## Proximity interactome of C-terminally truncated RNPS1 fused to TurboID in human HEK293 cells

RNPS1 is an exon junction complex-associated protein that regulates splicing. Its RRM domain and its C-terminal region both contribute to this function. Here an RNPS1 construct lacking the C-terminal region was fused to the biotin ligase TurboID and expressed in HEK293 cells. Biotinylated neighbours were captured on streptavidin after a short biotin pulse and compared with a nuclear-targeted TurboID control.

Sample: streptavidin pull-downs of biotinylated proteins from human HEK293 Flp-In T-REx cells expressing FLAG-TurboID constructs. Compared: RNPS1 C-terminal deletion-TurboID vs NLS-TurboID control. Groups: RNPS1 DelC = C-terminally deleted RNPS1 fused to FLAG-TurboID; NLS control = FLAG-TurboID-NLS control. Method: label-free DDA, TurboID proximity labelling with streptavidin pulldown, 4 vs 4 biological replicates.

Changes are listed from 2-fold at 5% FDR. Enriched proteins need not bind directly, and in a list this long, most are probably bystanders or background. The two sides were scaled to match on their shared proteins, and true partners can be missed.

Of 1082 proteins compared, 280 were enriched.

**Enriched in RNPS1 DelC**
SRPK1 (SRSF protein kinase 1): 45x, 4/4 agree, q=1e-07; DPYSL2 (Dihydropyrimidinase-related protein 2): 23x, 4/4 agree, q=4e-06; GEMIN5 (Gem-associated protein 5): 17x, 4/4 agree, q=0.0001; EIF4B (Eukaryotic translation initiation factor 4B): 13x, 4/4 agree, q=1e-07; SPAG9 (C-Jun-amino-terminal kinase-interacting protein 4): 13x, 4/4 agree, q=1e-07; SETD2 (Histone-lysine N-methyltransferase SETD2): 13x, 4/4 agree, q=8e-08; ACIN1 (Apoptotic chromatin condensation inducer in the nucleus): 12x, 4/4 agree, q=2e-09; AP3D1 (AP-3 complex subunit delta-1): 11x, 4/4 agree, q=2e-09; RBBP6 (E3 ubiquitin-protein ligase RBBP6): 11x, 4/4 agree, q=3e-07.
AP2M1 (AP-2 complex subunit mu): 10x, 4/4 agree, q=6e-05; ASCC3 (Activating signal cointegrator 1 complex subunit 3): 10x, 4/4 agree, q=1e-08; MMTAG2 (Multiple myeloma tumor-associated protein 2): 10x, 4/4 agree, q=1e-08; UPF1 (Regulator of nonsense transcripts 1): 10x, 4/4 agree, q=1e-08; EIF4G1 (Eukaryotic translation initiation factor 4 gamma 1): 10x, 4/4 agree, q=2e-06; NKTR (NK-tumor recognition protein): 9.8x, 4/4 agree, q=2e-07; RP9 (Retinitis pigmentosa 9 protein): 9.7x, 4/4 agree, q=4e-07; GPATCH8 (G patch domain-containing protein 8): 9.7x, 4/4 agree, q=1e-08; PRP4K (Serine/threonine-protein kinase PRP4 homolog): 9x, 4/4 agree, q=1e-07.
RBM26 (RNA-binding protein 26): 8.8x, 4/4 agree, q=2e-06; ZFYVE16 (Zinc finger FYVE domain-containing protein 16): 8.8x, 4/4 agree, q=6e-07; SYNRG (Synergin gamma): 7.8x, 4/4 agree, q=6e-07; EPB41L2 (Band 4.1-like protein 2): 7.2x, 4/4 agree, q=0.0004; SAP18 (Histone deacetylase complex subunit SAP18): 7.1x, 4/4 agree, q=7e-08; ZCCHC3 (Zinc finger CCHC domain-containing protein 3): 6.9x, 4/4 agree, q=5e-05; MAP1B (Microtubule-associated protein 1B): 6.8x, 4/4 agree, q=4e-07; AHNAK (Neuroblast differentiation-associated protein AHNAK): 6.4x, 4/4 agree, q=7e-05; SRRM1 (Serine/arginine repetitive matrix protein 1): 6.3x, 4/4 agree, q=2e-07.
AP3B1 (AP-3 complex subunit beta-1): 6.3x, 4/4 agree, q=6e-07; SART1 (U4/U6.U5 tri-snRNP-associated protein 1): 6.2x, 4/4 agree, q=4e-08; SFSWAP (Splicing factor, suppressor of white-apricot homolog): 6.1x, 4/4 agree, q=8e-07; BCLAF1 (Bcl-2-associated transcription factor 1): 6x, 4/4 agree, q=3e-08; POLDIP3 (Polymerase delta-interacting protein 3): 5.8x, 4/4 agree, q=2e-05; GSPT1 (Eukaryotic peptide chain release factor GTP-binding subunit ERF3A): 5.1x, 4/4 agree, q=1e-06; SRPRA (Signal recognition particle receptor subunit alpha): 5x, 4/4 agree, q=3e-06; FLNA (Filamin-A): 4.9x, 4/4 agree, q=4e-08; THRAP3 (Thyroid hormone receptor-associated protein 3): 4.9x, 4/4 agree, q=2e-07.
RSBN1L (Lysine-specific demethylase RSBN1L): 4.9x, 4/4 agree, q=0.0004; MAP4 (Microtubule-associated protein 4): 4.8x, 4/4 agree, q=4e-08; DDX23 (Probable ATP-dependent RNA helicase DDX23): 4.8x, 4/4 agree, q=4e-06; MFAP1 (Microfibrillar-associated protein 1): 4.7x, 4/4 agree, q=3e-05; GTF3C1 (General transcription factor 3C polypeptide 1): 4.7x, 4/4 agree, q=7e-07; CDK11A (Cyclin-dependent kinase 11A): 4.4x, 4/4 agree, q=9e-07; ZC3H14 (Zinc finger CCCH domain-containing protein 14): 4.4x, 4/4 agree, q=1e-08; TCOF1 (Treacle protein): 4.4x, 4/4 agree, q=5e-08; DHX16 (Pre-mRNA-splicing factor ATP-dependent RNA helicase DHX16): 4.3x, 4/4 agree, q=4e-06.
DVL2 (Segment polarity protein dishevelled homolog DVL-2): 4.1x, 4/4 agree, q=2e-05; THOC2 (THO complex subunit 2): 4.1x, 4/4 agree, q=1e-07; NEK9 (Serine/threonine-protein kinase Nek9): 3.9x, 4/4 agree, q=2e-05; SERBP1 (SERPINE1 mRNA-binding protein 1): 3.9x, 4/4 agree, q=5e-06; SRSF11 (Serine/arginine-rich splicing factor 11): 3.6x, 4/4 agree, q=0.0003; CFAP20 (Cilia- and flagella-associated protein 20): 3.5x, 4/4 agree, q=2e-06; LARP7 (La-related protein 7): 3.5x, 4/4 agree, q=7e-07; PRPF38A (Pre-mRNA-splicing factor 38A): 3.5x, 4/4 agree, q=5e-06; WDR36 (WD repeat-containing protein 36): 3.4x, 4/4 agree, q=0.002.
IK (Protein Red): 3.4x, 4/4 agree, q=3e-07; NVL (Nuclear valosin-containing protein-like): 3.3x, 4/4 agree, q=0.0001; BUD13 (BUD13 homolog): 3.3x, 4/4 agree, q=2e-07; WDR33 (pre-mRNA 3' end processing protein WDR33): 3.3x, 4/4 agree, q=0.0004; RBM39 (RNA-binding protein 39): 3.3x, 4/4 agree, q=2e-06; DDX50 (ATP-dependent RNA helicase DDX50): 3.2x, 4/4 agree, q=3e-06; GTF3C3 (General transcription factor 3C polypeptide 3): 3.1x, 4/4 agree, q=0.001; SHTN1 (Shootin-1): 2.9x, 4/4 agree, q=5e-06; CCT8 (T-complex protein 1 subunit theta): 2.9x, 4/4 agree, q=2e-07.
MYO6 (Unconventional myosin-VI): 2.8x, 4/4 agree, q=4e-06; EIF3C/EIF3CL (Eukaryotic translation initiation factor 3 subunit C): 2.8x, 4/4 agree, q=3e-06; PRPF40A (Pre-mRNA-processing factor 40 homolog A): 2.8x, 4/4 agree, q=6e-06; TFIP11 (Tuftelin-interacting protein 11): 2.7x, 4/4 agree, q=6e-05; PUF60 (Poly(U)-binding-splicing factor PUF60): 2.7x, 4/4 agree, q=6e-06; NSRP1 (Nuclear speckle splicing regulatory protein 1): 2.7x, 4/4 agree, q=3e-05; ELOA (Elongin-A): 2.7x, 4/4 agree, q=6e-05; PAK2 (Serine/threonine-protein kinase PAK 2): 2.6x, 4/4 agree, q=1e-05; RBM25 (RNA-binding protein 25): 2.5x, 4/4 agree, q=4e-07.
PPIG (Peptidyl-prolyl cis-trans isomerase G): 2.5x, 4/4 agree, q=3e-06; PAICS (Bifunctional phosphoribosylaminoimidazole carboxylase/phosphoribosylaminoimidazole succinocarboxamide synthetase): 2.5x, 4/4 agree, q=1e-06; CEP170 (Centrosomal protein of 170 kDa): 2.5x, 4/4 agree, q=4e-06; TXN (Thioredoxin): 2.5x, 4/4 agree, q=4e-06; PPIL4 (Peptidyl-prolyl cis-trans isomerase-like 4): 2.5x, 4/4 agree, q=0.0001; DHX38 (Pre-mRNA-splicing factor ATP-dependent RNA helicase PRP16): 2.5x, 4/4 agree, q=5e-06; USP42 (Ubiquitin carboxyl-terminal hydrolase 42): 2.4x, 4/4 agree, q=3e-05; PPP6R3 (Serine/threonine-protein phosphatase 6 regulatory subunit 3): 2.4x, 4/4 agree, q=8e-05; U2SURP (U2 snRNP-associated SURP motif-containing protein): 2.4x, 4/4 agree, q=1e-05.
SPART (Spartin): 2.4x, 4/4 agree, q=0.0003; CSNK2A1/CSNK2A3 (Casein kinase II subunit alpha): 2.4x, 4/4 agree, q=3e-05; CORO7 (Coronin-7): 2.3x, 4/4 agree, q=2e-05; PRPF38B (Pre-mRNA-splicing factor 38B): 2.3x, 4/4 agree, q=0.002; CEP350 (Centrosome-associated protein 350): 2.3x, 4/4 agree, q=3e-05; SART3 (Spliceosome associated factor 3, U4/U6 recycling protein): 2.2x, 4/4 agree, q=3e-05; PABPC1 (Polyadenylate-binding protein 1): 2.2x, 4/4 agree, q=0.0003; RANGAP1 (Ran GTPase-activating protein 1): 2.2x, 4/4 agree, q=0.0006; RANBP2 (E3 SUMO-protein ligase RanBP2): 2.2x, 4/4 agree, q=3e-06.
KNOP1 (Lysine-rich nucleolar protein 1): 2.2x, 4/4 agree, q=3e-05; GPALPP1 (GPALPP motifs-containing protein 1): 2.2x, 4/4 agree, q=0.004; EIF3B (Eukaryotic translation initiation factor 3 subunit B): 2.2x, 4/4 agree, q=0.0001; KPNB1 (Importin subunit beta-1): 2.1x, 4/4 agree, q=3e-05; RBM17 (Splicing factor 45): 2.1x, 4/4 agree, q=2e-05; KIF11 (Kinesin-like protein KIF11): 2.1x, 4/4 agree, q=0.0001; EDC3 (Enhancer of mRNA-decapping protein 3): 2.1x, 4/4 agree, q=3e-06; NUDC (Nuclear migration protein nudC): 2.1x, 4/4 agree, q=8e-05; CYLD (Ubiquitin carboxyl-terminal hydrolase CYLD): 2.1x, 4/4 agree, q=7e-06.
SAP30BP (SAP30-binding protein): 2.1x, 4/4 agree, q=1e-05; SON (Protein SON): 2.1x, 4/4 agree, q=7e-06; GPATCH4 (G patch domain-containing protein 4): 2.1x, 4/4 agree, q=6e-05; NOP56 (Nucleolar protein 56): 2.1x, 4/4 agree, q=5e-06; EFHD2 (EF-hand domain-containing protein D2): 2x, 4/4 agree, q=0.0007; DKC1 (H/ACA ribonucleoprotein complex subunit DKC1): 2x, 4/4 agree, q=0.002; RRP1B (Ribosomal RNA processing protein 1 homolog B): 2x, 4/4 agree, q=2e-05; FLAG-TurboID_RNPS1_FL_WT: 2x, 4/4 agree, q=3e-05; RBM27 (RNA-binding protein 27): 2x, 4/4 agree, q=0.0005.
ZC3H11A (Zinc finger CCCH domain-containing protein 11A): 2x, 4/4 agree, q=1e-05; ECT2 (Protein ECT2): 2x, 4/4 agree, q=0.002.

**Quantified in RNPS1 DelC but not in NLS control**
WASL (Actin nucleation-promoting factor WASL): 4/4 replicates; PNN (Pinin): 4/4 replicates; SLU7 (Pre-mRNA-splicing factor SLU7): 4/4 replicates; NKAP (NF-kappa-B-activating protein): 4/4 replicates; CTTN (Src substrate cortactin): 4/4 replicates; DDX41 (Probable ATP-dependent RNA helicase DDX41): 4/4 replicates; CD2AP (CD2-associated protein): 4/4 replicates; STIM1 (Stromal interaction molecule 1): 4/4 replicates.
AHCYL1/AHCYL2 (S-adenosylhomocysteine hydrolase-like protein 1): 4/4 replicates; SYAP1 (Synapse-associated protein 1): 4/4 replicates; RABL6 (Rab-like protein 6): 4/4 replicates; SCAF1 (Splicing factor, arginine/serine-rich 19): 4/4 replicates; PRRC2C (Protein PRRC2C): 4/4 replicates; ZC3H18 (Zinc finger CCCH domain-containing protein 18): 4/4 replicates; TRIM25 (E3 ubiquitin/ISG15 ligase TRIM25): 4/4 replicates; SPTAN1 (Spectrin alpha chain, non-erythrocytic 1): 4/4 replicates.
MTDH (Protein LYRIC): 4/4 replicates; EPB41L3 (Band 4.1-like protein 3): 4/4 replicates; NAP1L1 (Nucleosome assembly protein 1-like 1): 4/4 replicates; DACH1 (Dachshund homolog 1): 4/4 replicates; AMOT (Angiomotin): 4/4 replicates; ABCF1 (ATP-binding cassette sub-family F member 1): 4/4 replicates; EIF4G2 (Eukaryotic translation initiation factor 4 gamma 2): 4/4 replicates; ARL6IP4 (ADP-ribosylation factor-like protein 6-interacting protein 4): 4/4 replicates.
EIF3G (Eukaryotic translation initiation factor 3 subunit G): 4/4 replicates; SUB1 (Activated RNA polymerase II transcriptional coactivator p15): 4/4 replicates; RPL29 (Large ribosomal subunit protein eL29): 4/4 replicates; CD2BP2 (CD2 antigen cytoplasmic tail-binding protein 2): 4/4 replicates; SARNP (SAP domain-containing ribonucleoprotein): 4/4 replicates; DOCK7 (Dedicator of cytokinesis protein 7): 4/4 replicates; NCBP3 (Nuclear cap-binding protein subunit 3): 4/4 replicates; CIR1 (Corepressor interacting with RBPJ 1): 4/4 replicates.
DPYSL3 (Dihydropyrimidinase-related protein 3): 4/4 replicates; SRPRB (Signal recognition particle receptor subunit beta): 4/4 replicates; WIPI2 (WD repeat domain phosphoinositide-interacting protein 2): 4/4 replicates; SRP54 (Signal recognition particle subunit SRP54): 4/4 replicates; RPAP3 (RNA polymerase II-associated protein 3): 4/4 replicates; UBAP2L (Ubiquitin-associated protein 2-like): 4/4 replicates; PEG10 (Retrotransposon-derived protein PEG10): 4/4 replicates; BRD9 (Bromodomain-containing protein 9): 4/4 replicates.
EIF4E (Eukaryotic translation initiation factor 4E): 4/4 replicates; CWF19L2 (CWF19-like protein 2): 4/4 replicates; AP3S1 (AP-3 complex subunit sigma-1): 4/4 replicates; RSBN1 (Lysine-specific demethylase 9): 4/4 replicates; AGO2 (Protein argonaute-2): 4/4 replicates; SRPK2 (SRSF protein kinase 2): 4/4 replicates; C1orf226 (Uncharacterized protein C1orf226): 4/4 replicates; EZR/MSN/RDX (Ezrin): 4/4 replicates.
CWC25 (Pre-mRNA-splicing factor CWC25 homolog): 4/4 replicates; C19orf47 (Uncharacterized protein C19orf47): 4/4 replicates; STAU1 (Double-stranded RNA-binding protein Staufen homolog 1): 4/4 replicates; NRDE2 (Nuclear exosome regulator NRDE2): 4/4 replicates; SLK (STE20-like serine/threonine-protein kinase): 4/4 replicates; TLN1 (Talin-1): 4/4 replicates; ANKHD1 (Ankyrin repeat and KH domain-containing protein 1): 4/4 replicates; OCRL (Inositol polyphosphate 5-phosphatase OCRL): 4/4 replicates.
ASCC1 (Activating signal cointegrator 1 complex subunit 1): 4/4 replicates; SNX9 (Sorting nexin-9): 4/4 replicates; HBS1L (HBS1-like protein): 4/4 replicates; DHX8 (ATP-dependent RNA helicase DHX8): 4/4 replicates; ARFGAP1 (ADP-ribosylation factor GTPase-activating protein 1): 4/4 replicates; SREK1 (Splicing regulatory glutamine/lysine-rich protein 1): 4/4 replicates; DVL3 (Segment polarity protein dishevelled homolog DVL-3): 4/4 replicates; MED26 (Mediator of RNA polymerase II transcription subunit 26): 4/4 replicates.
TTF2 (Transcription termination factor 2): 4/4 replicates; CCNB1 (G2/mitotic-specific cyclin-B1): 4/4 replicates; EIF3A (Eukaryotic translation initiation factor 3 subunit A): 4/4 replicates; PAXBP1 (PAX3- and PAX7-binding protein 1): 4/4 replicates; AKAP17A (A-kinase anchor protein 17A): 4/4 replicates; HDLBP (Vigilin): 4/4 replicates; STRN (Striatin): 4/4 replicates; MAPRE2 (Microtubule-associated protein RP/EB family member 2): 4/4 replicates.
ANKRD11 (Ankyrin repeat domain-containing protein 11): 4/4 replicates; REPS1 (RalBP1-associated Eps domain-containing protein 1): 4/4 replicates; RNPC3 (RNA-binding region-containing protein 3): 4/4 replicates; SNRNP48 (U11/U12 small nuclear ribonucleoprotein 48 kDa protein): 4/4 replicates; EPB41 (Protein 4.1): 4/4 replicates; TJP1 (Tight junction protein 1): 4/4 replicates; ATXN2L (Ataxin-2-like protein): 4/4 replicates; YTHDC2 (3'-5' RNA helicase YTHDC2): 4/4 replicates.
STRN3 (Striatin-3): 4/4 replicates; PTCD3 (Small ribosomal subunit protein mS39): 4/4 replicates; EIF5 (Eukaryotic translation initiation factor 5): 4/4 replicates; PNISR (Arginine/serine-rich protein PNISR): 4/4 replicates; SEPTIN11 (Septin-11): 4/4 replicates; PPP1R12A (Protein phosphatase 1 regulatory subunit 12A): 4/4 replicates; MINK1/MAP4K4/TNIK (Misshapen-like kinase 1): 4/4 replicates; AHNAK2 (Protein AHNAK2): 4/4 replicates.
PABPC4 (Polyadenylate-binding protein 4): 4/4 replicates; EIF5B (Eukaryotic translation initiation factor 5B): 4/4 replicates; SRP68 (Signal recognition particle subunit SRP68): 4/4 replicates; TAF2 (Transcription initiation factor TFIID subunit 2): 4/4 replicates; GAR1 (H/ACA ribonucleoprotein complex subunit 1): 4/4 replicates; MRPS10 (Small ribosomal subunit protein uS10m): 4/4 replicates; SYNJ2 (Synaptojanin-2): 4/4 replicates; AFF4 (AF4/FMR2 family member 4): 4/4 replicates.
SEPTIN9 (Septin-9): 4/4 replicates; SQSTM1 (Sequestosome-1): 4/4 replicates; MAPRE1 (Microtubule-associated protein RP/EB family member 1): 4/4 replicates; VARS1 (Valine--tRNA ligase): 4/4 replicates; BUB1B (Mitotic checkpoint serine/threonine-protein kinase BUB1 beta): 4/4 replicates; MAP7D3 (MAP7 domain-containing protein 3): 4/4 replicates; RBM15 (RNA-binding protein 15): 4/4 replicates; GIGYF2 (GRB10-interacting GYF protein 2): 4/4 replicates.
NACA (Nascent polypeptide-associated complex subunit alpha, muscle-specific form): 4/4 replicates; MARCKS (Myristoylated alanine-rich C-kinase substrate): 4/4 replicates; TAF3 (Transcription initiation factor TFIID subunit 3): 4/4 replicates; LUZP1 (Leucine zipper protein 1): 4/4 replicates; CAPZA2 (F-actin-capping protein subunit alpha-2): 4/4 replicates; CNN3 (Calponin-3): 4/4 replicates; LRBA (Lipopolysaccharide-responsive and beige-like anchor protein): 4/4 replicates; ABR (Active breakpoint cluster region-related protein): 4/4 replicates.
EPS15L1 (Epidermal growth factor receptor substrate 15-like 1): 4/4 replicates; NEK1 (Serine/threonine-protein kinase Nek1): 4/4 replicates; PKN2 (Serine/threonine-protein kinase N2): 4/4 replicates; PKN1 (Serine/threonine-protein kinase N1): 4/4 replicates; PDCD7 (Programmed cell death protein 7): 4/4 replicates; WNK1 (Serine/threonine-protein kinase WNK1): 4/4 replicates; CPSF3 (Cleavage and polyadenylation specificity factor subunit 3): 4/4 replicates; GPKOW (G-patch domain and KOW motifs-containing protein): 4/4 replicates.
KRI1 (Protein KRI1 homolog): 4/4 replicates; ESYT1 (Extended synaptotagmin-1): 4/4 replicates; KANK1 (KN motif and ankyrin repeat domain-containing protein 1): 4/4 replicates; SEC16A (Protein transport protein Sec16A): 4/4 replicates; GAPVD1 (GTPase-activating protein and VPS9 domain-containing protein 1): 4/4 replicates; AP2B1 (AP-2 complex subunit beta): 4/4 replicates; TRIP4 (Activating signal cointegrator 1): 4/4 replicates; KIF5B (Kinesin-1 heavy chain): 4/4 replicates.
CHD1 (Chromodomain-helicase-DNA-binding protein 1): 4/4 replicates; PRPF18 (Pre-mRNA-splicing factor 18): 4/4 replicates; CHD3 (Chromodomain-helicase-DNA-binding protein 3): 4/4 replicates; USP16 (Ubiquitin carboxyl-terminal hydrolase 16): 4/4 replicates; LTV1 (Protein LTV1 homolog): 4/4 replicates; RSRC2 (Arginine/serine-rich coiled-coil protein 2): 4/4 replicates; ESF1 (ESF1 homolog): 4/4 replicates; PAK1IP1 (p21-activated protein kinase-interacting protein 1): 4/4 replicates.
AFDN (Afadin): 4/4 replicates; DRG2 (Developmentally-regulated GTP-binding protein 2): 4/4 replicates; RAB2A/RAB2B (Ras-related protein Rab-2A): 4/4 replicates; CNOT1 (CCR4-NOT transcription complex subunit 1): 4/4 replicates; CRYBG3 (Very large A-kinase anchor protein): 4/4 replicates; TRIM9 (E3 ubiquitin-protein ligase TRIM9): 4/4 replicates; STRN4 (Striatin-4): 4/4 replicates; ENSA (Alpha-endosulfine): 4/4 replicates.
AP2A1 (AP-2 complex subunit alpha-1): 4/4 replicates; TJP2 (Tight junction protein 2): 4/4 replicates; TSTD2 (Thiosulfate sulfurtransferase/rhodanese-like domain-containing protein 2): 4/4 replicates; HAUS6 (HAUS augmin-like complex subunit 6): 4/4 replicates; NUFIP2 (FMR1-interacting protein NUFIP2): 4/4 replicates; DDX31 (ATP-dependent DNA helicase DDX31): 4/4 replicates; CDC123 (Translation initiation factor eIF2 assembly protein): 4/4 replicates; MPRIP (Myosin phosphatase Rho-interacting protein): 4/4 replicates.
AMPD2 (AMP deaminase 2): 4/4 replicates; FOXK2 (Forkhead box protein K2): 4/4 replicates; SKA3 (Spindle and kinetochore-associated protein 3): 4/4 replicates; SDE2 (Splicing regulator SDE2): 4/4 replicates; DDX6 (Probable ATP-dependent RNA helicase DDX6): 4/4 replicates; POLR3C (DNA-directed RNA polymerase III subunit RPC3): 4/4 replicates; AASDHPPT (L-aminoadipate-semialdehyde dehydrogenase-phosphopantetheinyl transferase): 4/4 replicates; CSDE1 (Cold shock domain-containing protein E1): 4/4 replicates.
YJU2B (Probable splicing factor YJU2B): 4/4 replicates; MED14 (Mediator of RNA polymerase II transcription subunit 14): 4/4 replicates; SLFN11 (Schlafen family member 11): 4/4 replicates; UBAP2 (Ubiquitin-associated protein 2): 4/4 replicates; BCR (Breakpoint cluster region protein): 4/4 replicates; ANKRD17 (Ankyrin repeat domain-containing protein 17): 4/4 replicates; TOP2A (DNA topoisomerase 2-alpha): 4/4 replicates; SNIP1 (Smad nuclear-interacting protein 1): 4/4 replicates.
TPD52L2 (Tumor protein D54): 4/4 replicates; ARHGAP35 (Rho GTPase-activating protein 35): 4/4 replicates.

The ASAP/PSAP partners persist without the C-terminus: ACIN1 and SAP18 are enriched, and PNN is detected only with the construct. Many cytoplasmic proteins are also enriched, including adaptor-protein complex subunits (AP3D1, AP3B1, AP2M1), actin-cortex proteins (CTTN, CD2AP, WASL) and translation factors (EIF4B, EIF4G1, EIF3C). This may indicate that part of the truncated fusion labels outside the nucleus.